== Protein abundance in untreated SV40-immortalized mouse embryonic fibroblasts after 24 h in imaging buffer (1 to 469 of 4699) ==

SV40-immortalized mouse embryonic fibroblasts were kept for 24 h in a simple HEPES-buffered salt solution with glucose, the vehicle used for glyoxal treatment, and whole-cell lysates were profiled by label-free data-independent acquisition. These cells are the untreated reference for a study of how the glycating agent glyoxal modifies cellular proteins.

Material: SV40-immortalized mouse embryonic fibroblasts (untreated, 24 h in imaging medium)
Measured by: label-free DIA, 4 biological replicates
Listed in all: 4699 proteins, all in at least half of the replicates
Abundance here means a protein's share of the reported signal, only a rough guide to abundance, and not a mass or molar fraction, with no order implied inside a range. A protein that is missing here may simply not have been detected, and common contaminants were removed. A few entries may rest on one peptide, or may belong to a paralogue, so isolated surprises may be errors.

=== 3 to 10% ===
H3c1 (Histone H3.1) [P68433]; H4c1 (Histone H4) [P62806]; Hist1h2af/H2ac12/H2ac15 (Histone H2A type 1-F) [Q8CGP5].

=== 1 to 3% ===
Eef1a1 (Elongation factor 1-alpha 1) [P10126]; H1-3 (Histone H1.3) [P43277]; H2bc3 (Histone H2B type 1-B) [Q64475]; S100a6 (Protein S100-A6) [P14069].

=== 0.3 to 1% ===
Anxa2 (Annexin A2) [P07356]; Anxa5 (Annexin A5) [P48036]; Eno1 (Alpha-enolase) [P17182]; Gapdh (Glyceraldehyde-3-phosphate dehydrogenase) [P16858]; H1-4 (Histone H1.4) [P43274]; H1-5 (Histone H1.5) [P43276]; Hnrnpa2b1 (Heterogeneous nuclear ribonucleoproteins A2/B1) [O88569]; Hsp90ab1 (Heat shock protein HSP 90-beta) [P11499]; Hspa8 (Heat shock cognate 71 kDa protein) [P63017]; Lgals1 (Galectin-1) [P16045]; Pkm (Pyruvate kinase PKM) [P52480]; Ppia (Peptidyl-prolyl cis-trans isomerase A) [P17742]; Rps27a (Ubiquitin-ribosomal protein eS31 fusion protein) [P62983]; Slc25a5 (ADP/ATP translocase 2) [P51881]; Tubb4b (Tubulin beta-4B chain) [P68372]; Tubb5 (Tubulin beta-5 chain) [P99024]; Vim (Vimentin) [P20152]; Ywhab (14-3-3 protein beta/alpha) [Q9CQV8].

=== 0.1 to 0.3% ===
Ahcy (Adenosylhomocysteinase) [P50247]; Aldoa (Fructose-bisphosphate aldolase A) [P05064]; Anxa1 (Annexin A1) [P10107]; Anxa3 (Annexin A3) [O35639]; Arhgdia (Rho GDP-dissociation inhibitor 1) [Q99PT1]; Atp5f1a (ATP synthase F(1) complex subunit alpha, mitochondrial) [Q03265]; Atp5f1b (ATP synthase F(1) complex catalytic subunit beta, mitochondrial) [P56480]; Atp5po (ATP synthase peripheral stalk subunit OSCP, mitochondrial) [Q9DB20]; Btg3 (Protein BTG3) [P50615]; Calm1 (Calmodulin) [P62204]; Calr (Calreticulin) [P14211]; Cct8 (T-complex protein 1 subunit theta) [P42932]; Cfl1 (Cofilin-1) [P18760]; Cfl2 (Cofilin-2) [P45591]; Crabp1 (Cellular retinoic acid-binding protein 1) [P62965]; Csnk2a2 (Casein kinase II subunit alpha') [O54833]; Eef1b (Elongation factor 1-beta) [O70251]; Eef1g (Elongation factor 1-gamma) [Q9D8N0]; Eef2 (Elongation factor 2) [P58252]; Efcc1 (EF-hand and coiled-coil domain-containing protein 1) [Q9JJF6]; Eftud2 (116 kDa U5 small nuclear ribonucleoprotein component) [O08810]; Eif4a1 (Eukaryotic initiation factor 4A-I) [P60843]; Eif5a (Eukaryotic translation initiation factor 5A-1) [P63242]; Esd (S-formylglutathione hydrolase) [Q9R0P3]; Fam205a (Protein FAM205A) [A2APU8]; Flna (Filamin-A) [Q8BTM8]; Gsto1 (Glutathione S-transferase omega-1) [O09131]; H1-2 (Histone H1.2) [P15864]; H2az1/H2az2 (Histone H2A.Z) [P0C0S6].
Hkdc1 (Hexokinase HKDC1) [Q91W97]; Hmga1 (High mobility group protein HMG-I/HMG-Y) [P17095]; Hmgb2 (High mobility group protein B2) [P30681]; Hnrnpa3 (Heterogeneous nuclear ribonucleoprotein A3) [Q8BG05]; Hnrnpab (Heterogeneous nuclear ribonucleoprotein A/B) [Q99020]; Hnrnpc (Heterogeneous nuclear ribonucleoproteins C1/C2) [Q9Z204]; Hnrnpk (Heterogeneous nuclear ribonucleoprotein K) [P61979]; Hnrnpm (Heterogeneous nuclear ribonucleoprotein M) [Q9D0E1]; Hnrnpu (Heterogeneous nuclear ribonucleoprotein U) [Q8VEK3]; Hsp90aa1 (Heat shock protein HSP 90-alpha) [P07901]; Hsp90b1 (Endoplasmin) [P08113]; Hspa5 (Endoplasmic reticulum chaperone BiP) [P20029]; Hspa9 (Stress-70 protein, mitochondrial) [P38647]; Hspd1 (60 kDa heat shock protein, mitochondrial) [P63038]; Hspe1 (10 kDa heat shock protein, mitochondrial) [Q64433]; Lamp2 (Lysosome-associated membrane glycoprotein 2) [P17047]; Ldha (L-lactate dehydrogenase A chain) [P06151]; Lgals3 (Galectin-3) [P16110]; Lmna (Prelamin-A/C) [P48678]; Mdh2 (Malate dehydrogenase, mitochondrial) [P08249]; Mif (Macrophage migration inhibitory factor) [P34884]; Myh10 (Myosin-10) [Q61879]; Myh9 (Myosin-9) [Q8VDD5]; Myl6 (Myosin light polypeptide 6) [Q60605]; Ncl (Nucleolin) [P09405]; Nme2 (Nucleoside diphosphate kinase B) [Q01768]; Npm1 (Nucleophosmin) [Q61937]; Nup85 (Nuclear pore complex protein Nup85) [Q8R480]; P4hb (Protein disulfide-isomerase) [P09103].
Pabpc1 (Polyadenylate-binding protein 1) [P29341]; Pcna (Proliferating cell nuclear antigen) [P17918]; Pdia3 (Protein disulfide-isomerase A3) [P27773]; Pfn1 (Profilin-1) [P62962]; Pgam1 (Phosphoglycerate mutase 1) [Q9DBJ1]; Pgk1 (Phosphoglycerate kinase 1) [P09411]; Prdm16 (Histone-lysine N-methyltransferase PRDM16) [A2A935]; Prdx1 (Peroxiredoxin-1) [P35700]; Prdx2 (Peroxiredoxin-2) [Q61171]; Prep (Prolyl endopeptidase) [Q9QUR6]; Rack1 (Small ribosomal subunit protein RACK1) [P68040]; Ran (GTP-binding nuclear protein Ran) [P62827]; Ranbp1 (Ran-specific GTPase-activating protein) [P34022]; Rcc2 (Protein RCC2) [Q8BK67]; Rdx (Radixin) [P26043]; Rpl10a (Large ribosomal subunit protein uL1) [P53026]; Rpl12 (Large ribosomal subunit protein uL11) [P35979]; Rpl13 (Large ribosomal subunit protein eL13) [P47963]; Rpl13a (Large ribosomal subunit protein uL13) [P19253]; Rpl14 (Large ribosomal subunit protein eL14) [Q9CR57]; Rpl15 (Large ribosomal subunit protein eL15) [Q9CZM2]; Rpl17 (Large ribosomal subunit protein uL22) [Q9CPR4]; Rpl18 (Large ribosomal subunit protein eL18) [P35980]; Rpl22 (Large ribosomal subunit protein eL22) [P67984]; Rpl23a (Large ribosomal subunit protein uL23) [P62751]; Rpl26 (Large ribosomal subunit protein uL24) [P61255]; Rpl27 (Large ribosomal subunit protein eL27) [P61358]; Rpl27a (Large ribosomal subunit protein uL15) [P14115]; Rpl3 (Large ribosomal subunit protein uL3) [P27659].
Rpl31 (Large ribosomal subunit protein eL31) [P62900]; Rpl35 (Large ribosomal subunit protein uL29) [Q6ZWV7]; Rpl38 (Large ribosomal subunit protein eL38) [Q9JJI8]; Rpl4 (Large ribosomal subunit protein uL4) [Q9D8E6]; Rpl6 (Large ribosomal subunit protein eL6) [P47911]; Rpl7 (Large ribosomal subunit protein uL30) [P14148]; Rpl7a (Large ribosomal subunit protein eL8) [P12970]; Rpl8 (Large ribosomal subunit protein uL2) [P62918]; Rplp0 (Large ribosomal subunit protein uL10) [P14869]; Rplp2 (Large ribosomal subunit protein P2) [P99027]; Rps10 (Small ribosomal subunit protein eS10) [P63325]; Rps13 (Small ribosomal subunit protein uS15) [P62301]; Rps14 (Small ribosomal subunit protein uS11) [P62264]; Rps15a (Small ribosomal subunit protein uS8) [P62245]; Rps16 (Small ribosomal subunit protein uS9) [P14131]; Rps18 (Small ribosomal subunit protein uS13) [P62270]; Rps19 (Small ribosomal subunit protein eS19) [Q9CZX8]; Rps2 (Small ribosomal subunit protein uS5) [P25444]; Rps25 (Small ribosomal subunit protein eS25) [P62852]; Rps3 (Small ribosomal subunit protein uS3) [P62908]; Rps4x (Small ribosomal subunit protein eS4) [P62702]; Rps6 (Small ribosomal subunit protein eS6) [P62754]; Rps7 (Small ribosomal subunit protein eS7) [P62082]; Rps8 (Small ribosomal subunit protein eS8) [P62242]; Rps9 (Small ribosomal subunit protein uS4) [Q6ZWN5]; Rpsa (Small ribosomal subunit protein uS2) [P14206]; S100a10 (Protein S100-A10) [P08207]; S100a4 (Protein S100-A4) [P07091]; Serpinh1 (Serpin H1) [P19324].
Sod1 (Superoxide dismutase [Cu-Zn]) [P08228]; Stip1 (Stress-induced-phosphoprotein 1) [Q60864]; Stmn1 (Stathmin) [P54227]; Tpi1 (Triosephosphate isomerase) [P17751]; Tpm4 (Tropomyosin alpha-4 chain) [Q6IRU2]; Tpt1 (Translationally-controlled tumor protein) [P63028]; Tubb2a (Tubulin beta-2A chain) [Q7TMM9]; Vcp (Transitional endoplasmic reticulum ATPase) [Q01853]; Ywhae (14-3-3 protein epsilon) [P62259]; Ywhaz (14-3-3 protein zeta/delta) [P63101].

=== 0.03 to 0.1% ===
Aars1 (Alanine--tRNA ligase, cytoplasmic) [Q8BGQ7]; Acly (ATP-citrate synthase) [Q91V92]; Aco2 (Aconitate hydratase, mitochondrial) [Q99KI0]; Acot7 (Cytosolic acyl coenzyme A thioester hydrolase) [Q91V12]; Acta2 (Actin, aortic smooth muscle) [P62737]; Actn4 (Alpha-actinin-4) [P57780]; Actr2 (Actin-related protein 2) [P61161]; Akr1b1 (Aldo-keto reductase family 1 member B1) [P45376]; Aldh18a1 (Delta-1-pyrroline-5-carboxylate synthase) [Q9Z110]; Als2cl (ALS2 C-terminal-like protein) [Q60I26]; Anp32b (Acidic leucine-rich nuclear phosphoprotein 32 family member B) [Q9EST5]; Anxa6 (Annexin A6) [P14824]; Apex1 (DNA repair nuclease/redox regulator APEX1) [P28352]; Aprt (Adenine phosphoribosyltransferase) [P08030]; Arf2 (ADP-ribosylation factor 2) [Q8BSL7]; Arf3/Arf1 (ADP-ribosylation factor 3) [P61205]; Arf4 (ADP-ribosylation factor 4) [P61750]; Arhgdib (Rho GDP-dissociation inhibitor 2) [Q61599]; Arpc3 (Actin-related protein 2/3 complex subunit 3) [Q9JM76]; Arpc4 (Actin-related protein 2/3 complex subunit 4) [P59999]; Atic (Bifunctional purine biosynthesis protein ATIC) [Q9CWJ9]; Atp1a1 (Sodium/potassium-transporting ATPase subunit alpha-1) [Q8VDN2]; Atp5f1c (ATP synthase F(1) complex subunit gamma, mitochondrial) [Q91VR2]; Atp5f1d (ATP synthase F(1) complex subunit delta, mitochondrial) [Q9D3D9]; Atp5me (ATP synthase F(0) complex subunit e, mitochondrial) [Q06185]; Atp5mf (ATP synthase F(0) complex subunit f, mitochondrial) [P56135].
Atp5pd (ATP synthase peripheral stalk subunit d, mitochondrial) [Q9DCX2]; Banf1 (Barrier-to-autointegration factor) [O54962]; Basp1 (Brain acid soluble protein 1) [Q91XV3]; Bzw2 (eIF5-mimic protein 1) [Q91VK1]; C1qbp (Complement component 1 Q subcomponent-binding protein, mitochondrial) [O35658]; Cacybp (Calcyclin-binding protein) [Q9CXW3]; Cad (Multifunctional protein CAD) [B2RQC6]; Calu (Calumenin) [O35887]; Canx (Calnexin) [P35564]; Cap1 (Adenylyl cyclase-associated protein 1) [P40124]; Caprin1 (Caprin-1) [Q60865]; Capza1 (F-actin-capping protein subunit alpha-1) [P47753]; Capzb (F-actin-capping protein subunit beta) [P47757]; Cavin1 (Caveolae-associated protein 1) [O54724]; Ccdc125 (Coiled-coil domain-containing protein 125) [Q5U465]; Cct2 (T-complex protein 1 subunit beta) [P80314]; Cct3 (T-complex protein 1 subunit gamma) [P80318]; Cct4 (T-complex protein 1 subunit delta) [P80315]; Cct5 (T-complex protein 1 subunit epsilon) [P80316]; Cct6a (T-complex protein 1 subunit zeta) [P80317]; Cct7 (T-complex protein 1 subunit eta) [P80313]; Cdc37 (Hsp90 co-chaperone Cdc37) [Q61081]; Cdk1 (Cyclin-dependent kinase 1) [P11440]; Cgas (Cyclic GMP-AMP synthase) [Q8C6L5]; Ckap4 (Cytoskeleton-associated protein 4) [Q8BMK4]; Clic1 (Chloride intracellular channel protein 1) [Q9Z1Q5].
Cltc (Clathrin heavy chain 1) [Q68FD5]; Cox4i1 (Cytochrome c oxidase subunit 4 isoform 1, mitochondrial) [P19783]; Cox6c (Cytochrome c oxidase subunit 6C) [Q9CPQ1]; Cs (Citrate synthase, mitochondrial) [Q9CZU6]; Cyb5b (Cytochrome b5 type B) [Q9CQX2]; Cyb5r3 (NADH-cytochrome b5 reductase 3) [Q9DCN2]; Cyc1 (Cytochrome c1, heme protein, mitochondrial) [Q9D0M3]; Dars1 (Aspartate--tRNA ligase, cytoplasmic) [Q922B2]; Ddost (Dolichyl-diphosphooligosaccharide--protein glycosyltransferase 48 kDa subunit) [O54734]; Ddx21 (Nucleolar RNA helicase 2) [Q9JIK5]; Ddx39a (ATP-dependent RNA helicase DDX39A) [Q8VDW0]; Ddx3x (ATP-dependent RNA helicase DDX3X) [Q62167]; Ddx5 (Probable ATP-dependent RNA helicase DDX5) [Q61656]; Dhx9 (ATP-dependent RNA helicase A) [O70133]; Dld (Dihydrolipoyl dehydrogenase, mitochondrial) [O08749]; Dpysl2 (Dihydropyrimidinase-related protein 2) [O08553]; Dpysl3 (Dihydropyrimidinase-related protein 3) [Q62188]; Dpysl4 (Dihydropyrimidinase-related protein 4) [O35098]; Dstn (Destrin) [Q9R0P5]; Dync1h1 (Cytoplasmic dynein 1 heavy chain 1) [Q9JHU4]; Eef1d (Elongation factor 1-delta) [P57776]; Eif2s1 (Eukaryotic translation initiation factor 2 subunit 1) [Q6ZWX6]; Eif2s2 (Eukaryotic translation initiation factor 2 subunit 2) [Q99L45]; Eif2s3y (Eukaryotic translation initiation factor 2 subunit 3, Y-linked) [Q9Z0N2]; Eif4a3 (Eukaryotic initiation factor 4A-III) [Q91VC3]; Eif4b (Eukaryotic translation initiation factor 4B) [Q8BGD9].
Eif4h (Eukaryotic translation initiation factor 4H) [Q9WUK2]; Eif6 (Eukaryotic translation initiation factor 6) [O55135]; Elavl1 (ELAV-like protein 1) [P70372]; Eno2 (Gamma-enolase) [P17183]; Eprs1 (Bifunctional glutamate/proline--tRNA ligase) [Q8CGC7]; Erg28 (Ergosterol biosynthetic protein 28 homolog) [Q9ERY9]; Erp29 (Endoplasmic reticulum resident protein 29) [P57759]; Etf1 (Eukaryotic peptide chain release factor subunit 1) [Q8BWY3]; Fabp5 (Fatty acid-binding protein 5) [Q05816]; Fau (Ubiquitin-like FUBI-ribosomal protein eS30 fusion protein) [P62862]; Fkbp1a (Peptidyl-prolyl cis-trans isomerase FKBP1A) [P26883]; Flnb (Filamin-B) [Q80X90]; Flnc (Filamin-C) [Q8VHX6]; Fscn1 (Fascin) [Q61553]; Fus (RNA-binding protein FUS) [P56959]; G3bp2 (Ras GTPase-activating protein-binding protein 2) [P97379]; Gars1 (Glycine--tRNA ligase) [Q9CZD3]; Gart (Trifunctional purine biosynthetic protein adenosine-3) [Q64737]; Gclm (Glutamate--cysteine ligase regulatory subunit) [O09172]; Gdi2 (Rab GDP dissociation inhibitor beta) [Q61598]; Glud1 (Glutamate dehydrogenase 1, mitochondrial) [P26443]; Gnai2 (Guanine nucleotide-binding protein G(i) subunit alpha-2) [P08752]; Gnb1 (Guanine nucleotide-binding protein G(I)/G(S)/G(T) subunit beta-1) [P62874]; Got2 (Aspartate aminotransferase, mitochondrial) [P05202]; Gsn (Gelsolin) [P13020]; Gstp1 (Glutathione S-transferase P 1) [P19157].
Gtf2f2 (General transcription factor IIF subunit 2) [Q8R0A0]; H1-0 (Histone H1.0) [P10922]; H1-1 (Histone H1.1) [P43275]; Hadhb (Trifunctional enzyme subunit beta, mitochondrial) [Q99JY0]; Has1 (Hyaluronan synthase 1) [Q61647]; Hcfc1 (Host cell factor 1) [Q61191]; Hdgf (Hepatoma-derived growth factor) [P51859]; Hmgb1 (High mobility group protein B1) [P63158]; Hnrnpa1 (Heterogeneous nuclear ribonucleoprotein A1) [P49312]; Hnrnpd (Heterogeneous nuclear ribonucleoprotein D0) [Q60668]; Hnrnpdl (Heterogeneous nuclear ribonucleoprotein D-like) [Q9Z130]; Hnrnpf (Heterogeneous nuclear ribonucleoprotein F) [Q9Z2X1]; Hnrnph1 (Heterogeneous nuclear ribonucleoprotein H) [O35737]; Hnrnpl (Heterogeneous nuclear ribonucleoprotein L) [Q8R081]; Hspa1b/Hspa1a (Heat shock 70 kDa protein 1B) [P17879]; Hspa4 (Heat shock 70 kDa protein 4) [Q61316]; Hsph1 (Heat shock protein 105 kDa) [Q61699]; Htt (Huntingtin) [P42859]; Iars1 (Isoleucine--tRNA ligase, cytoplasmic) [Q8BU30]; Idh3a (Isocitrate dehydrogenase [NAD] subunit alpha, mitochondrial) [Q9D6R2]; Impdh2 (Inosine-5'-monophosphate dehydrogenase 2) [P24547]; Ipo5 (Importin-5) [Q8BKC5]; Kars1 (Lysine--tRNA ligase) [Q99MN1]; Kera (Keratocan) [O35367]; Khsrp (Far upstream element-binding protein 2) [Q3U0V1]; Kpnb1 (Importin subunit beta-1) [P70168].
Lamp1 (Lysosome-associated membrane glycoprotein 1) [P11438]; Lap3 (Cytosol aminopeptidase) [Q9CPY7]; Lars1 (Leucine--tRNA ligase, cytoplasmic) [Q8BMJ2]; Lmnb1 (Lamin-B1) [P14733]; Lrrc59 (Leucine-rich repeat-containing protein 59) [Q922Q8]; Macroh2a1 (Core histone macro-H2A.1) [Q9QZQ8]; Map4 (Microtubule-associated protein 4) [P27546]; Mcm2 (DNA replication licensing factor MCM2) [P97310]; Mcm3 (DNA replication licensing factor MCM3) [P25206]; Mcm5 (DNA replication licensing factor MCM5) [P49718]; Mcm7 (DNA replication licensing factor MCM7) [Q61881]; Mdh1 (Malate dehydrogenase, cytoplasmic) [P14152]; Me1 (NADP-dependent malic enzyme) [P06801]; Msn (Moesin) [P26041]; Mtco2 (Cytochrome c oxidase subunit 2) [P00405]; Mthfd1 (C-1-tetrahydrofolate synthase, cytoplasmic) [Q922D8]; Mybbp1a (Myb-binding protein 1A) [Q7TPV4]; Myl12b (Myosin regulatory light chain 12B) [Q3THE2]; Myof (Myoferlin) [Q69ZN7]; Naca (Nascent polypeptide-associated complex subunit alpha, muscle-specific form) [P70670]; Nap1l1 (Nucleosome assembly protein 1-like 1) [P28656]; Nars1 (Asparagine--tRNA ligase, cytoplasmic) [Q8BP47]; Nedd4 (E3 ubiquitin-protein ligase NEDD4) [P46935]; Nfkbib (NF-kappa-B inhibitor beta) [Q60778]; Niban2 (Protein Niban 2) [Q8R1F1]; Nme1 (Nucleoside diphosphate kinase A) [P15532].
Nono (Non-POU domain-containing octamer-binding protein) [Q99K48]; Oxct1 (Succinyl-CoA:3-ketoacid coenzyme A transferase 1, mitochondrial) [Q9D0K2]; Pa2g4 (Proliferation-associated protein 2G4) [P50580]; Paics (Bifunctional phosphoribosylaminoimidazole carboxylase/phosphoribosylaminoimidazole succinocarboxamide synthetase) [Q9DCL9]; Park7 (Parkinson disease protein 7 homolog) [Q99LX0]; Pcbp1 (Poly(rC)-binding protein 1) [P60335]; Pcbp2 (Poly(rC)-binding protein 2) [Q61990]; Pdha1 (Pyruvate dehydrogenase E1 component subunit alpha, somatic form, mitochondrial) [P35486]; Pdhb (Pyruvate dehydrogenase E1 component subunit beta, mitochondrial) [Q9D051]; Pdia6 (Protein disulfide-isomerase A6) [Q922R8]; Pdzd4 (PDZ domain-containing protein 4) [Q9QY39]; Pebp1 (Phosphatidylethanolamine-binding protein 1) [P70296]; Pgd (6-phosphogluconate dehydrogenase, decarboxylating) [Q9DCD0]; Pgrmc1 (Membrane-associated progesterone receptor component 1) [O55022]; Phb1 (Prohibitin 1) [P67778]; Phb2 (Prohibitin-2) [O35129]; Phgdh (D-3-phosphoglycerate dehydrogenase) [Q61753]; Plec (Plectin) [Q9QXS1]; Plekhf1 (Pleckstrin homology domain-containing family F member 1) [Q3TB82]; Plp2 (Proteolipid protein 2) [Q9R1Q7]; Pnp (Purine nucleoside phosphorylase) [P23492]; Ppa1 (Inorganic pyrophosphatase) [Q9D819]; Ppib (Peptidyl-prolyl cis-trans isomerase B) [P24369]; Ppid (Peptidyl-prolyl cis-trans isomerase D) [Q9CR16]; Ppp1ca (Serine/threonine-protein phosphatase PP1-alpha catalytic subunit) [P62137]; Ppp2ca (Serine/threonine-protein phosphatase 2A catalytic subunit alpha isoform) [P63330].
Ppp2r1a (Serine/threonine-protein phosphatase 2A 65 kDa regulatory subunit A alpha isoform) [Q76MZ3]; Prdx3 (Thioredoxin-dependent peroxide reductase, mitochondrial) [P20108]; Prdx6 (Peroxiredoxin-6) [O08709]; Prmt1 (Protein arginine N-methyltransferase 1) [Q9JIF0]; Psap (Prosaposin) [Q61207]; Psat1 (Phosphoserine aminotransferase) [Q99K85]; Psma1 (Proteasome subunit alpha type-1) [Q9R1P4]; Psma3 (Proteasome subunit alpha type-3) [O70435]; Psma4 (Proteasome subunit alpha type-4) [Q9R1P0]; Psma5 (Proteasome subunit alpha type-5) [Q9Z2U1]; Psma7 (Proteasome subunit alpha type-7) [Q9Z2U0]; Psmb6 (Proteasome subunit beta type-6) [Q60692]; Psmc1 (26S proteasome regulatory subunit 4) [P62192]; Psmc2 (26S proteasome regulatory subunit 7) [P46471]; Psmc3 (26S proteasome regulatory subunit 6A) [O88685]; Psmc5 (26S proteasome regulatory subunit 8) [P62196]; Ptbp1 (Polypyrimidine tract-binding protein 1) [P17225]; Ptges3 (Prostaglandin E synthase 3) [Q9R0Q7]; Ptma (Prothymosin alpha) [P26350]; Rab11a (Ras-related protein Rab-11A) [P62492]; Rab1a (Ras-related protein Rab-1A) [P62821]; Rab7a (Ras-related protein Rab-7a) [P51150]; Rad23b (UV excision repair protein RAD23 homolog B) [P54728]; Raly (RNA-binding protein Raly) [Q64012]; Rbbp7 (Histone-binding protein RBBP7) [Q60973]; Rbm3 (RNA-binding protein 3) [O89086].
Rbmx (RNA-binding motif protein, X chromosome) [Q9WV02]; Rhoa (Transforming protein RhoA) [Q9QUI0]; Rnf13 (E3 ubiquitin-protein ligase RNF13) [O54965]; Rnh1 (Ribonuclease inhibitor) [Q91VI7]; Rnps1 (RNA-binding protein with serine-rich domain 1) [Q99M28]; Rpl10 (Large ribosomal subunit protein uL16) [Q6ZWV3]; Rpl11 (Large ribosomal subunit protein uL5) [Q9CXW4]; Rpl18a (Large ribosomal subunit protein eL20) [P62717]; Rpl19 (Large ribosomal subunit protein eL19) [P84099]; Rpl21 (Large ribosomal subunit protein eL21) [O09167]; Rpl23 (Large ribosomal subunit protein uL14) [P62830]; Rpl24 (Large ribosomal subunit protein eL24) [Q8BP67]; Rpl28 (Large ribosomal subunit protein eL28) [P41105]; Rpl29 (Large ribosomal subunit protein eL29) [P47915]; Rpl30 (Large ribosomal subunit protein eL30) [P62889]; Rpl32 (Large ribosomal subunit protein eL32) [P62911]; Rpl34 (Large ribosomal subunit protein eL34) [Q9D1R9]; Rpl35a (Large ribosomal subunit protein eL33) [O55142]; Rpl36 (Large ribosomal subunit protein eL36) [P47964]; Rpl36a (Large ribosomal subunit protein eL42) [P83882]; Rpl39 (Large ribosomal subunit protein eL39) [P62892]; Rpl5 (Large ribosomal subunit protein uL18) [P47962]; Rpl9 (Large ribosomal subunit protein uL6) [P51410]; Rplp1 (Large ribosomal subunit protein P1) [P47955]; Rpn1 (Dolichyl-diphosphooligosaccharide--protein glycosyltransferase subunit 1) [Q91YQ5]; Rps11 (Small ribosomal subunit protein uS17) [P62281].
Rps12 (Small ribosomal subunit protein eS12) [P63323]; Rps17 (Small ribosomal subunit protein eS17) [P63276]; Rps20 (Small ribosomal subunit protein uS10) [P60867]; Rps21 (Small ribosomal subunit protein eS21) [Q9CQR2]; Rps23 (Small ribosomal subunit protein uS12) [P62267]; Rps24 (Small ribosomal subunit protein eS24) [P62849]; Rps26 (Small ribosomal subunit protein eS26) [P62855]; Rps27l (Small ribosomal subunit protein eS27-like) [Q6ZWY3]; Rps28 (Small ribosomal subunit protein eS28) [P62858]; Rps3a (Small ribosomal subunit protein eS1) [P97351]; Rps5 (Small ribosomal subunit protein uS7) [P97461]; Rtn4 (Reticulon-4) [Q99P72]; S100a11 (Protein S100-A11) [P50543]; Sarnp (SAP domain-containing ribonucleoprotein) [Q9D1J3]; Sars1 (Serine--tRNA ligase, cytoplasmic) [P26638]; Septin7 (Septin-7) [O55131]; Serpinb6 (Serpin B6) [Q60854]; Set (Protein SET) [Q9EQU5]; Sfpq (Splicing factor, proline- and glutamine-rich) [Q8VIJ6]; Slc25a24 (Mitochondrial adenyl nucleotide antiporter SLC25A24) [Q8BMD8]; Slc25a3 (Solute carrier family 25 member 3) [Q8VEM8]; Slc25a4 (ADP/ATP translocase 1) [P48962]; Slc3a2 (Amino acid transporter heavy chain SLC3A2) [P10852]; Smarca5 (SWI/SNF-related matrix-associated actin-dependent regulator of chromatin subfamily A member 5) [Q91ZW3]; Smurf1 (E3 ubiquitin-protein ligase SMURF1) [Q9CUN6]; Snrnp70 (U1 small nuclear ribonucleoprotein 70 kDa) [Q62376].
Snrpb/Snrpn (Small nuclear ribonucleoprotein-associated protein B) [P27048]; Snrpd2 (Small nuclear ribonucleoprotein Sm D2) [P62317]; Snrpd3 (Small nuclear ribonucleoprotein Sm D3) [P62320]; Snu13 (NHP2-like protein 1) [Q9D0T1]; Snx9 (Sorting nexin-9) [Q91VH2]; Sptan1 (Spectrin alpha chain, non-erythrocytic 1) [P16546]; Srm (Spermidine synthase) [Q64674]; Srsf1 (Serine/arginine-rich splicing factor 1) [Q6PDM2]; Srsf2 (Serine/arginine-rich splicing factor 2) [Q62093]; Srsf3 (Serine/arginine-rich splicing factor 3) [P84104]; Srsf7 (Serine/arginine-rich splicing factor 7) [Q8BL97]; Ssb (Lupus La protein homolog) [P32067]; Ssr1 (Translocon-associated protein subunit alpha) [Q9CY50]; Ssrp1 (FACT complex subunit SSRP1) [Q08943]; St13 (Hsc70-interacting protein) [Q99L47]; Stag1 (Cohesin subunit SA-1) [Q9D3E6]; Syncrip (Heterogeneous nuclear ribonucleoprotein Q) [Q7TMK9]; Synj2bp (Synaptojanin-2-binding protein) [Q9D6K5]; Tagln2 (Transgelin-2) [Q9WVA4]; Taldo1 (Transaldolase) [Q93092]; Tardbp (TAR DNA-binding protein 43) [Q921F2]; Tars1 (Threonine--tRNA ligase 1, cytoplasmic) [Q9D0R2]; Tcp1 (T-complex protein 1 subunit alpha) [P11983]; Tex10 (Testis-expressed protein 10) [Q3URQ0]; Tfrc (Transferrin receptor protein 1) [Q62351]; Timm13 (Mitochondrial import inner membrane translocase subunit Tim13) [P62075].
Tkt (Transketolase) [P40142]; Tmem256 (Transmembrane protein 256) [Q5F285]; Tmpo (Lamina-associated polypeptide 2, isoforms alpha/zeta) [Q61033]; Top2a (DNA topoisomerase 2-alpha) [Q01320]; Tp53 (Cellular tumor antigen p53) [P02340]; Tpm1 (Tropomyosin alpha-1 chain) [P58771]; Tpm3 (Tropomyosin alpha-3 chain) [P21107]; Trim28 (Transcription intermediary factor 1-beta) [Q62318]; Tuba1a (Tubulin alpha-1A chain) [P68369]; Tubb6 (Tubulin beta-6 chain) [Q922F4]; Txn (Thioredoxin) [P10639]; Txndc5 (Thioredoxin domain-containing protein 5) [Q91W90]; U2af1 (Splicing factor U2AF 35 kDa subunit) [Q9D883]; U2af2 (Splicing factor U2AF 65 kDa subunit) [P26369]; Uba1 (Ubiquitin-like modifier-activating enzyme 1) [Q02053]; Ube2n (Ubiquitin-conjugating enzyme E2 N) [P61089]; Ube2v1 (Ubiquitin-conjugating enzyme E2 variant 1) [Q9CZY3]; Ubfd1 (Ubiquitin domain-containing protein UBFD1) [Q78JW9]; Ugdh (UDP-glucose 6-dehydrogenase) [O70475]; Uggt1 (UDP-glucose:glycoprotein glucosyltransferase 1) [Q6P5E4]; Usp5 (Ubiquitin carboxyl-terminal hydrolase 5) [P56399]; Vars1 (Valine--tRNA ligase) [Q9Z1Q9]; Vcl (Vinculin) [Q64727]; Vdac1 (Non-selective voltage-gated ion channel VDAC1) [Q60932]; Vdac2 (Non-selective voltage-gated ion channel VDAC2) [Q60930]; Vps35 (Vacuolar protein sorting-associated protein 35) [Q9EQH3].
Wdr1 (WD repeat-containing protein 1) [O88342]; Xpo1 (Exportin-1) [Q6P5F9]; Yars1 (Tyrosine--tRNA ligase, cytoplasmic) [Q91WQ3]; Ybx1 (Y-box-binding protein 1) [P62960]; Ywhah (14-3-3 protein eta) [P68510]; Zyx (Zyxin) [Q62523].

Core histones sit at the top, followed by elongation factor 1-alpha, S100-A6, vimentin and glycolytic enzymes such as pyruvate kinase and GAPDH, as expected for a proliferating fibroblast line. Chaperones (Hsp90, Hsc70, BiP, endoplasmin), enolase and ribosomal proteins are also prominent.